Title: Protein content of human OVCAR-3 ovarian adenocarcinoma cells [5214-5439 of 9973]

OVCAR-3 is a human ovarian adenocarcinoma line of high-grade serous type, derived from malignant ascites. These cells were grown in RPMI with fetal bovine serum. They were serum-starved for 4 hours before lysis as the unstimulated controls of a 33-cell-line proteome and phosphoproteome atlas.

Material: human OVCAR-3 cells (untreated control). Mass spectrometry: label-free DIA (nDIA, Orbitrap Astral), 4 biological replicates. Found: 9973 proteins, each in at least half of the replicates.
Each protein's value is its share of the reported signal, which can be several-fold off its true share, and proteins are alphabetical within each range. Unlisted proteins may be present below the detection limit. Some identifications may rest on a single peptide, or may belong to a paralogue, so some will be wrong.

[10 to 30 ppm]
ACP3 (Prostatic acid phosphatase); ALG6 (Dolichyl pyrophosphate Man9GlcNAc2 alpha-1,3-glucosyltransferase); ANKRD1 (Ankyrin repeat domain-containing protein 1); AP1S2 (AP-1 complex subunit sigma-2); APOL2 (Apolipoprotein L2); ARB2A (Cotranscriptional regulator ARB2A); ARHGEF28 (Rho guanine nucleotide exchange factor 28); ASPM (Abnormal spindle-like microcephaly-associated protein); ATG2B (Autophagy-related protein 2 homolog B); ATRIP (ATR-interacting protein); BAK1 (Bcl-2 homologous antagonist/killer); BLOC1S4 (Biogenesis of lysosome-related organelles complex 1 subunit 4); BOLA3 (BolA-like protein 3); BPHL (Serine hydrolase BPHL); BRWD1 (Bromodomain and WD repeat-containing protein 1); C1orf198 (Uncharacterized protein C1orf198); CAMSAP3 (Calmodulin-regulated spectrin-associated protein 3); CBLL1 (E3 ubiquitin-protein ligase Hakai); CCDC80 (Coiled-coil domain-containing protein 80).
CCDC85C (Coiled-coil domain-containing protein 85C); CCNYL1 (Cyclin-Y-like protein 1); CDKN2AIPNL (CDKN2AIP N-terminal-like protein); CELSR1 (Cadherin EGF LAG seven-pass G-type receptor 1); CENPB (Major centromere autoantigen B); CEP97 (Centrosomal protein of 97 kDa); CHEK1 (Serine/threonine-protein kinase Chk1); CHST14 (Carbohydrate sulfotransferase 14); CIB1 (Calcium and integrin-binding protein 1); CIZ1 (Cip1-interacting zinc finger protein); CKAP2L (Cytoskeleton-associated protein 2-like); CNOT4 (CCR4-NOT transcription complex subunit 4); COMMD8 (COMM domain-containing protein 8); COQ8A (Atypical kinase COQ8A, mitochondrial); COQ9 (Ubiquinone biosynthesis protein COQ9, mitochondrial); CRB3 (Protein crumbs homolog 3); CSNK1G3 (Casein kinase I isoform gamma-3); CTNNAL1 (Alpha-catulin); CXXC5 (CXXC-type zinc finger protein 5).
DAB2IP (Disabled homolog 2-interacting protein); DCLK3 (Serine/threonine-protein kinase DCLK3); DCP1A (mRNA-decapping enzyme 1A); DDX55 (ATP-dependent RNA helicase DDX55); DENND1A (DENN domain-containing protein 1A); DHX34 (Probable ATP-dependent RNA helicase DHX34); DIPK2A (Divergent protein kinase domain 2A); DMAC2 (Distal membrane-arm assembly complex protein 2); DNA2 (DNA replication ATP-dependent helicase/nuclease DNA2); DNAJC21 (DnaJ homolog subfamily C member 21); DNTTIP1 (Deoxynucleotidyltransferase terminal-interacting protein 1); DOCK11 (Dedicator of cytokinesis protein 11); DOLPP1 (Dolichyldiphosphatase 1); DYRK1A (Dual specificity tyrosine-phosphorylation-regulated kinase 1A); EEF2K (Eukaryotic elongation factor 2 kinase); ELMO3 (Engulfment and cell motility protein 3); ELP6 (Elongator complex protein 6); EMC9 (ER membrane protein complex subunit 9); ERF (ETS domain-containing transcription factor ERF).
ESRRA (Steroid hormone receptor ERR1); EYA3 (Protein phosphatase EYA3); F8A1 (40-kDa huntingtin-associated protein); FAM107B (Protein FAM107B); FAM114A1 (Protein NOXP20); FBRSL1 (Fibrosin-1-like protein); FLYWCH1 (FLYWCH-type zinc finger-containing protein 1); FN3K (Fructosamine-3-kinase); FYCO1 (FYVE and coiled-coil domain-containing protein 1); GALE (UDP-glucose 4-epimerase); GCC2 (GRIP and coiled-coil domain-containing protein 2); GDPD5 (Glycerophosphodiester phosphodiesterase domain-containing protein 5); GGT7 (Glutathione hydrolase 7); GIT2 (ARF GTPase-activating protein GIT2); GNG2 (Guanine nucleotide-binding protein G(I)/G(S)/G(O) subunit gamma-2); GPALPP1 (GPALPP motifs-containing protein 1); GPR89A/GPR89B (Golgi pH regulator A); GUCY1A1 (Guanylate cyclase soluble subunit alpha-1); HEPH (Hephaestin).
INTS6 (Integrator complex subunit 6); IPO13 (Importin-13); ITGB8 (Integrin beta-8); ITPRID2 (Protein ITPRID2); ITSN2 (Intersectin-2); KCTD12 (BTB/POZ domain-containing protein KCTD12); KCTD15 (BTB/POZ domain-containing protein KCTD15); KIF20B (Kinesin-like protein KIF20B); KIF7 (Kinesin-like protein KIF7); KRI1 (Protein KRI1 homolog); KRT5 (Keratin, type II cytoskeletal 5); KYAT1 (Kynurenine--oxoglutarate transaminase 1); LIG4 (DNA ligase 4); LITAF (Lipopolysaccharide-induced tumor necrosis factor-alpha factor); LPIN1 (Phosphatidate phosphatase LPIN1); LTBP1 (Latent-transforming growth factor beta-binding protein 1); MAD2L1BP (MAD2L1-binding protein); MAPK9 (Mitogen-activated protein kinase 9); MB21D2 (Nucleotidyltransferase MB21D2).
MCAT (Malonyl-CoA-acyl carrier protein transacylase, mitochondrial); MDK (Midkine); MEA1 (Male-enhanced antigen 1); MED31 (Mediator of RNA polymerase II transcription subunit 31); MICAL1 ([F-actin]-monooxygenase MICAL1); MITD1 (MIT domain-containing protein 1); MLLT11 (Protein AF1q); MLST8 (Target of rapamycin complex subunit LST8); MORF4L1 (Mortality factor 4-like protein 1); MPZL1 (Myelin protein zero-like protein 1); MRTFA (Myocardin-related transcription factor A); MTMR10 (Myotubularin-related protein 10); MTMR12 (Myotubularin-related protein 12); MTUS1 (Microtubule-associated tumor suppressor 1); MXRA7 (Matrix-remodeling-associated protein 7); MYCBP2 (E3 ubiquitin-protein ligase MYCBP2); NAA16 (N-alpha-acetyltransferase 16, NatA auxiliary subunit); NAGLU (Alpha-N-acetylglucosaminidase); NCOA2 (Nuclear receptor coactivator 2).
NCOA7 (Nuclear receptor coactivator 7); NEDD1 (Protein NEDD1); NET1 (Neuroepithelial cell-transforming gene 1 protein); NFRKB (Nuclear factor related to kappa-B-binding protein); NHSL1 (NHS-like protein 1); NME3 (Nucleoside diphosphate kinase 3); NOL3 (Nucleolar protein 3); NT5DC3 (5'-nucleotidase domain-containing protein 3); NVL (Nuclear valosin-containing protein-like); PACS2 (Phosphofurin acidic cluster sorting protein 2); PANK3 (Pantothenate kinase 3); PBLD (Phenazine biosynthesis-like domain-containing protein); PCDH19 (Protocadherin-19); PCTP (Phosphatidylcholine transfer protein); PDCD2 (Programmed cell death protein 2); PEX13 (Peroxisomal membrane protein PEX13); PINX1 (PIN2/TERF1-interacting telomerase inhibitor 1); PIP4K2B (Phosphatidylinositol 5-phosphate 4-kinase type-2 beta); PLCB1 (1-phosphatidylinositol 4,5-bisphosphate phosphodiesterase beta-1).
PLEKHA2 (Pleckstrin homology domain-containing family A member 2); PLEKHG3 (Pleckstrin homology domain-containing family G member 3); PLTP (Phospholipid transfer protein); PM20D2 (Xaa-Arg dipeptidase); POLB (DNA polymerase beta); POLR3B (DNA-directed RNA polymerase III subunit RPC2); POP7 (Ribonuclease P protein subunit p20); PPIP5K1 (Inositol hexakisphosphate and diphosphoinositol-pentakisphosphate kinase 1); PPP1R11 (E3 ubiquitin-protein ligase PPP1R11); PPP1R13B (Apoptosis-stimulating of p53 protein 1); PPP1R21 (Protein phosphatase 1 regulatory subunit 21); PPP4R3B (Serine/threonine-protein phosphatase 4 regulatory subunit 3B); PRKD1 (Serine/threonine-protein kinase D1); PSEN1 (Presenilin-1); PSRC1 (Proline/serine-rich coiled-coil protein 1); PTCD1 (Pentatricopeptide repeat-containing protein 1, mitochondrial); PTDSS2 (Phosphatidylserine synthase 2); PTPMT1 (Phosphatidylglycerophosphatase and protein-tyrosine phosphatase 1); PTPRS (Receptor-type tyrosine-protein phosphatase S).
RALGAPA1 (Ral GTPase-activating protein subunit alpha-1); RAPGEF2 (Rap guanine nucleotide exchange factor 2); REEP3 (Receptor expression-enhancing protein 3); RETREG2 (Reticulophagy regulator 2); RFK (Riboflavin kinase); RING1 (E3 ubiquitin-protein ligase RING1); RINT1 (RAD50-interacting protein 1); RNASET2 (Ribonuclease T2); RNF126 (E3 ubiquitin-protein ligase RNF126); RNF31 (E3 ubiquitin-protein ligase RNF31); RPAP1 (RNA polymerase II-associated protein 1); RREB1 (Ras-responsive element-binding protein 1); RSRC1 (Serine/Arginine-related protein 53); RTKN (Rhotekin); SCRN3 (Secernin-3); SDHAF4 (Succinate dehydrogenase assembly factor 4, mitochondrial); SEMA4C (Semaphorin-4C); SFRP1 (Secreted frizzled-related protein 1); SH3D19 (SH3 domain-containing protein 19).
SIRT1 (NAD-dependent protein deacetylase sirtuin-1); SLC25A29 (Mitochondrial basic amino acids transporter); SLC30A5 (Proton-coupled zinc antiporter SLC30A5); SLC39A11 (Zinc transporter ZIP11); SLFN11 (Schlafen family member 11); SMARCAL1 (SWI/SNF-related matrix-associated actin-dependent regulator of chromatin subfamily A-like protein 1); SMG9 (Nonsense-mediated mRNA decay factor SMG9); SMURF2 (E3 ubiquitin-protein ligase SMURF2); SNUPN (Snurportin-1); SNX15 (Sorting nexin-15); ST13P5 (Putative protein FAM10A5); STX10 (Syntaxin-10); STX17 (Syntaxin-17); TAF2 (Transcription initiation factor TFIID subunit 2); TAF5 (Transcription initiation factor TFIID subunit 5); TAF6 (Transcription initiation factor TFIID subunit 6); TANK (TRAF family member-associated NF-kappa-B activator); TAPT1 (Transmembrane anterior posterior transformation protein 1 homolog); TDP1 (Tyrosyl-DNA phosphodiesterase 1).
TERF2 (Telomeric repeat-binding factor 2); TGFB2 (Transforming growth factor beta-2 proprotein); TMEM131 (Transmembrane protein 131); TMEM63B (Mechanosensitive cation channel TMEM63B); TMEM68 (DGAT1/2-independent enzyme synthesizing storage lipids); TNC (Tenascin); TRAF6 (TNF receptor-associated factor 6); TRAPPC10 (Trafficking protein particle complex subunit 10); TRMT11 (tRNA (guanine(10)-N(2))-methyltransferase TRMT11); TSEN54 (tRNA-splicing endonuclease subunit Sen54); TSPAN15 (Tetraspanin-15); TUSC3 (Dolichyl-diphosphooligosaccharide--protein glycosyltransferase subunit TUSC3); UACA (Uveal autoantigen with coiled-coil domains and ankyrin repeats); UBE2A (Ubiquitin-conjugating enzyme E2 A); USB1 (U6 snRNA phosphodiesterase 1); USF1 (Upstream stimulatory factor 1); USP13 (Ubiquitin carboxyl-terminal hydrolase 13); USP34 (Ubiquitin carboxyl-terminal hydrolase 34); USP36 (Ubiquitin carboxyl-terminal hydrolase 36).
USP40 (Ubiquitin carboxyl-terminal hydrolase 40); VPS37B (Vacuolar protein sorting-associated protein 37B); VPS41 (Vacuolar protein sorting-associated protein 41 homolog); VPS72 (Vacuolar protein sorting-associated protein 72 homolog); WDR89 (WD repeat-containing protein 89); WWP1 (NEDD4-like E3 ubiquitin-protein ligase WWP1); WWP2 (NEDD4-like E3 ubiquitin-protein ligase WWP2); XIAP (E3 ubiquitin-protein ligase XIAP); ZDHHC5 (Palmitoyltransferase ZDHHC5); ZFAND1 (AN1-type zinc finger protein 1); ZMYM1 (Zinc finger MYM-type protein 1); ZNF512B (Zinc finger protein 512B); ZNF579 (Zinc finger protein 579); ZNF609 (Zinc finger protein 609); ZNF706 (Zinc finger protein 706); ZNF830 (Zinc finger protein 830); ZZEF1 (Zinc finger ZZ-type and EF-hand domain-containing protein 1).